== Rattus norvegicus BCL9 like (Bcl9l) ==

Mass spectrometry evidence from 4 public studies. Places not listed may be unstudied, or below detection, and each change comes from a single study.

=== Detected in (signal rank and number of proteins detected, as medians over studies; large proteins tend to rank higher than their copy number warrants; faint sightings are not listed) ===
  bone marrow mesenchymal stromal cells; rank 4900 of 7300 (1 study)

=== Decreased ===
  angiotumoroids of primary rat breast tumor cells co-cultured with adipose-derived microvascular fragments in low-attachment culture vs spheroids of rat adipose-derived microvascular fragments grown in low-attachment culture | angiotumoroid (tumor cells plus microvascular fragments) vs microvascular fragment spheroid | 2.8× (n=4)

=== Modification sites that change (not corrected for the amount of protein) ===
  S116 phosphorylation (D4A0D9): differentiated rat L6 myotubes | aripiprazole vs untreated | 2.9× lower (n=4)
  S121 phosphorylation (D4A0D9): rat cardiac cells in an in vitro model of myocardial hypertrophy and fibrosis | myocardial hypertrophy and fibrosis model vs control | 1.7× lower (n=3)
  S121 phosphorylation (D4A0D9): differentiated rat L6 myotubes | DNP vs untreated | 3.1× higher (n=4)
  S121 phosphorylation (D4A0D9): differentiated rat L6 myotubes | aripiprazole vs untreated | 2.1× higher (n=4)
  S121 phosphorylation (D4A0D9): differentiated rat L6 myotubes | hyperosmotic stress vs untreated | 1.7× higher (n=3)
  S21 phosphorylation (D4A0D9): differentiated rat L6 myotubes | hyperosmotic stress vs untreated | 1.7× higher (n=3)
  S25 phosphorylation (D4A0D9): differentiated rat L6 myotubes | hyperosmotic stress vs untreated | 1.7× higher (n=3)
  S921 phosphorylation (D4A0D9): differentiated rat L6 myotubes | hyperosmotic stress vs untreated | 1.7× higher (n=3)
  S933 phosphorylation (D4A0D9): differentiated rat L6 myotubes | thapsigargin vs untreated | quantified only in thapsigargin (n=4)
  S963 phosphorylation (D4A0D9): differentiated rat L6 myotubes | hyperosmotic stress vs untreated | 2.2× higher (n=3)
  T903 phosphorylation (D4A0D9): differentiated rat L6 myotubes | hyperosmotic stress vs untreated | 4× higher (n=3)